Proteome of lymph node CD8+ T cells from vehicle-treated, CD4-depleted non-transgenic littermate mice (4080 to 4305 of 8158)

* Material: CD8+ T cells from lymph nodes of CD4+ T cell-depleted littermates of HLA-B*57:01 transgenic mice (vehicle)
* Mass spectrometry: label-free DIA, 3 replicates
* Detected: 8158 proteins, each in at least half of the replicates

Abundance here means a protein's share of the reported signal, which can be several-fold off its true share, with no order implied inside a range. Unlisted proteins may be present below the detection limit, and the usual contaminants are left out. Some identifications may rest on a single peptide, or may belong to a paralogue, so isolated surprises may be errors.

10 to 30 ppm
gene,protein name
Abcb1a,ATP-dependent translocase ABCB1
Acsf3,"Malonate--CoA ligase ACSF3, mitochondrial"
Aftph,Aftiphilin
Akr1b8,Aldose reductase-related protein 2
Ankrd28,Serine/threonine-protein phosphatase 6 regulatory ankyrin repeat subunit A
Armc7,Armadillo repeat-containing protein 7
Atp5if1,"ATPase inhibitor, mitochondrial"
Bltp3b,Bridge-like lipid transfer protein family member 3B
Bmf,Bcl-2-modifying factor
Bsg,Basigin
Cd27,CD27 antigen
Cd28,T-cell-specific surface glycoprotein CD28
Cdk4,Cyclin-dependent kinase 4
Cnpy3,Protein canopy homolog 3
Commd10,COMM domain-containing protein 10
Cops7b,COP9 signalosome complex subunit 7b
Ddx55,ATP-dependent RNA helicase DDX55
Dym,Dymeclin
Fbxw11,F-box/WD repeat-containing protein 11
Ids,Iduronate 2-sulfatase
Ints4,Integrator complex subunit 4
Mettl17,"Ribosome assembly protein METTL17, mitochondrial"
Mrpl14,Large ribosomal subunit protein uL14m
Mrps11,Small ribosomal subunit protein uS11m
Msto1,Protein misato homolog 1
Ncaph2,Condensin-2 complex subunit H2
Nom1,Nucleolar MIF4G domain-containing protein 1
Oga,Protein O-GlcNAcase
Pde6d,"Retinal rod rhodopsin-sensitive cGMP 3',5'-cyclic phosphodiesterase subunit delta"
Pik3c3,Phosphatidylinositol 3-kinase catalytic subunit type 3
Prkd3,Serine/threonine-protein kinase D3
Prpf39,Pre-mRNA-processing factor 39
Siglec1,Sialoadhesin
Smap,Small acidic protein
Sorl1,Sortilin-related receptor
Stxbp5,Syntaxin-binding protein 5
Syne2,Nesprin-2
Taf6l,TAF6-like RNA polymerase II p300/CBP-associated factor-associated factor 65 kDa subunit 6L
Tbc1d2b,TBC1 domain family member 2B
Tbpl1,TATA box-binding protein-like 1
Tex10,Testis-expressed protein 10
Tgfbrap1,Transforming growth factor-beta receptor-associated protein 1
Trim11,E3 ubiquitin-protein ligase TRIM11
Tulp3,Tubby-related protein 3
Utp3,Something about silencing protein 10
Wdr6,tRNA (34-2'-O)-methyltransferase regulator WDR6
Xpnpep1,Xaa-Pro aminopeptidase 1
Zfp292,Zinc finger protein 292
Znf330,Zinc finger protein 330
Znf668,Zinc finger protein 668
Zw10,Centromere/kinetochore protein zw10 homolog

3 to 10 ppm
gene,protein name
Accs,1-aminocyclopropane-1-carboxylate synthase-like protein 1
Actr1b,Beta-centractin
Agfg2,Arf-GAP domain and FG repeat-containing protein 2
Aim2,Interferon-inducible protein AIM2
Akna,Microtubule organization protein AKNA
Aldh5a1,"Succinate-semialdehyde dehydrogenase, mitochondrial"
Ampd3,AMP deaminase 3
Anapc7,Anaphase-promoting complex subunit 7
Ankmy2,Ankyrin repeat and MYND domain-containing protein 2
Ankrd17,Ankyrin repeat domain-containing protein 17
Arfrp1,ADP-ribosylation factor-related protein 1
Arhgap18,Rho GTPase-activating protein 18
Arid2,AT-rich interactive domain-containing protein 2
Arl14ep,ARL14 effector protein
Asap1,"Arf-GAP with SH3 domain, ANK repeat and PH domain-containing protein 1"
Ascc3,Activating signal cointegrator 1 complex subunit 3
Atad2,ATPase family AAA domain-containing protein 2
Atp6v1h,V-type proton ATPase subunit H
Atxn3,Ataxin-3
B4galt1,"Beta-1,4-galactosyltransferase 1"
Baz2a,Bromodomain adjacent to zinc finger domain protein 2A
Bcl9l,B-cell CLL/lymphoma 9-like protein
Borcs6,BLOC-1-related complex subunit 6
Bpgm,Bisphosphoglycerate mutase
Brd7,Bromodomain-containing protein 7
Btla,B- and T-lymphocyte attenuator
Cant1,Soluble calcium-activated nucleotidase 1
Cbx4,E3 SUMO-protein ligase CBX4
Ccdc85b,Coiled-coil domain-containing protein 85B
Cd44,CD44 antigen
Cdk17,Cyclin-dependent kinase 17
Cdyl2,Chromodomain Y-like protein 2
Cep350,Centrosome-associated protein 350
Cfap418,Cilia- and flagella-associated protein 418
Clcc1,Chloride channel CLIC-like protein 1
Cmc1,COX assembly mitochondrial protein homolog
Crebbp,Histone lysine acetyltransferase CREBBP
Crmp1,Dihydropyrimidinase-related protein 1
Cstf2t,Cleavage stimulation factor subunit 2 tau variant
Ctdspl2,CTD small phosphatase-like protein 2
Daxx,Death domain-associated protein 6
Dctpp1,dCTP pyrophosphatase 1
Dgcr8,Microprocessor complex subunit DGCR8
Dnajc5,DnaJ homolog subfamily C member 5
Dusp28,Dual specificity phosphatase 28
Dut,Deoxyuridine 5'-triphosphate nucleotidohydrolase
E4f1,Transcription factor E4F1
Eef1akmt2,EEF1A lysine methyltransferase 2
Elp6,Elongator complex protein 6
Enoph1,Enolase-phosphatase E1
Fabp4,"Fatty acid-binding protein, adipocyte"
Fdx2,"Ferredoxin-2, mitochondrial"
Gba2,Non-lysosomal glucosylceramidase
Gde1,Glycerophosphodiester phosphodiesterase 1
Gemin2,Gem-associated protein 2
Gigyf2,GRB10-interacting GYF protein 2
Gipc1,PDZ domain-containing protein GIPC1
Gns,N-acetylglucosamine-6-sulfatase
Golga3,Golgin subfamily A member 3
Gosr1,Golgi SNAP receptor complex member 1
H1-0,Histone H1.0
H6pd,GDH/6PGL endoplasmic bifunctional protein
Hcfc2,Host cell factor 2
Heatr6,HEAT repeat-containing protein 6
Hnrnph1,Heterogeneous nuclear ribonucleoprotein H
Hspa2,Heat shock-related 70 kDa protein 2
Ints15,Integrator complex subunit 15
Ints8,Integrator complex subunit 8
Ipo11,Importin-11
Ipo8,Importin-8
Itpkc,Inositol-trisphosphate 3-kinase C
Kdm5a,Lysine-specific demethylase 5A
Kifc1,Kinesin-like protein KIFC1
Klhl11,Kelch-like protein 11
Kmt2d,Histone-lysine N-methyltransferase 2D
Las1l,Ribosomal biogenesis protein LAS1L
Lef1,Lymphoid enhancer-binding factor 1
Ltn1,E3 ubiquitin-protein ligase listerin
Ltv1,Protein LTV1 homolog
Lztfl1,Leucine zipper transcription factor-like protein 1
Maf1,Repressor of RNA polymerase III transcription MAF1 homolog
Mapkapk3,MAP kinase-activated protein kinase 3
Marf1,Meiosis regulator and mRNA stability factor 1
Mars2,"Methionine--tRNA ligase, mitochondrial"
Mcm9,DNA helicase MCM9
Mdm1,Nuclear protein MDM1
Meaf6,Chromatin modification-related protein MEAF6
Mlycd,"Malonyl-CoA decarboxylase, mitochondrial"
Mospd2,Motile sperm domain-containing protein 2
Mrpl34,Large ribosomal subunit protein bL34m
Mrpl40,Large ribosomal subunit protein mL40
Mtmr12,Myotubularin-related protein 12
Mtmr2,"Phosphatidylinositol-3,5-bisphosphate 3-phosphatase MTMR2"
Mtmr6,"Phosphatidylinositol-3,5-bisphosphate 3-phosphatase MTMR6"
Mtrfr,Mitochondrial translation release factor in rescue
Nadk2,"NAD kinase 2, mitochondrial"
Nanp,N-acylneuraminate-9-phosphatase
Ncoa6,Nuclear receptor coactivator 6
Nedd1,Protein NEDD1
Nedd9,Enhancer of filamentation 1
Nelfe,Negative elongation factor E
Nfatc3,"Nuclear factor of activated T-cells, cytoplasmic 3"
Nfkbie,NF-kappa-B inhibitor epsilon
Nfkbil1,NF-kappa-B inhibitor-like protein 1
Nin,Ninein
Nln,"Neurolysin, mitochondrial"
Nr2c2ap,Nuclear receptor 2C2-associated protein
Nucb2,Nucleobindin-2
P06330,Ig heavy chain V region AC38 205.12
P10404,MLV-related proviral Env polyprotein
Pacs2,Phosphofurin acidic cluster sorting protein 2
Pacsin2,Protein kinase C and casein kinase substrate in neurons protein 2
Pex19,Peroxisomal biogenesis factor 19
Pigu,GPI-anchor transamidase component PIGU
Pigx,"GPI alpha-1,4-mannosyltransferase I, stabilizing subunit"
Pih1d1,PIH1 domain-containing protein 1
Poc5,Centrosomal protein POC5
Pofut1,GDP-fucose protein O-fucosyltransferase 1
Pole4,DNA polymerase epsilon subunit 4
Polr1d,DNA-directed RNA polymerases I and III subunit RPAC2
Polr3b,DNA-directed RNA polymerase III subunit RPC2
Polr3h,DNA-directed RNA polymerase III subunit RPC8
Ppm1m,Protein phosphatase 1M
Prune1,Exopolyphosphatase PRUNE1
Prxl2a,Peroxiredoxin-like 2A
Ptms,Parathymosin
Rab33b,Ras-related protein Rab-33B
Rabgap1,Rab GTPase-activating protein 1
Rbm12b2,RNA-binding protein 12B-B
Rinl,Ras and Rab interactor-like protein
Rnpc3,RNA-binding region-containing protein 3
Rpap1,RNA polymerase II-associated protein 1
Rps6kb1,Ribosomal protein S6 kinase beta-1
Rptor,Regulatory-associated protein of mTOR
Rsl24d1,Probable ribosome biogenesis protein RLP24
Rsrc1,Serine/Arginine-related protein 53
Rufy1,RUN and FYVE domain-containing protein 1
Sco2,"Protein SCO2 homolog, mitochondrial"
Scpep1,Retinoid-inducible serine carboxypeptidase
Scyl3,Protein-associating with the carboxyl-terminal domain of ezrin
Sel1l,Protein sel-1 homolog 1
Sharpin,Sharpin
Shprh,E3 ubiquitin-protein ligase SHPRH
Sidt1,SID1 transmembrane family member 1
Slc12a6,Solute carrier family 12 member 6
Slc25a15,Mitochondrial ornithine transporter 1
Slc25a32,Solute carrier family 25 member 32
Slc35e1,Solute carrier family 35 member E1
Slc7a6os,Probable RNA polymerase II nuclear localization protein SLC7A6OS
Smarcal1,SWI/SNF-related matrix-associated actin-dependent regulator of chromatin subfamily A-like protein 1
Smg1,Serine/threonine-protein kinase SMG1
Smim12,Small integral membrane protein 12
Smpdl3a,Cyclic GMP-AMP phosphodiesterase SMPDL3A
Spast,Spastin
Srp14,Signal recognition particle 14 kDa protein
Supt20h,Transcription factor SPT20 homolog
Syvn1,E3 ubiquitin-protein ligase synoviolin
Taf1,Transcription initiation factor TFIID subunit 1
Taf8,Transcription initiation factor TFIID subunit 8
Tbl2,Transducin beta-like protein 2
Tespa1,Protein TESPA1
Tmem147,BOS complex subunit TMEM147
Top3b,DNA topoisomerase 3-beta-1
Tor1a,Torsin-1A
Tor3a,Torsin-3A
Ubap2,Ubiquitin-associated protein 2
Unk,RING finger protein unkempt homolog
Usp25,Ubiquitin carboxyl-terminal hydrolase 25
Vti1a,Vesicle transport through interaction with t-SNAREs homolog 1A
Wdr70,WD repeat-containing protein 70
Wdr91,WD repeat-containing protein 91
Xxylt1,Xyloside xylosyltransferase 1
Yrdc,Threonylcarbamoyl-AMP synthase
Ythdf1,YTH domain-containing family protein 1
Znf280c,Zinc finger protein 280C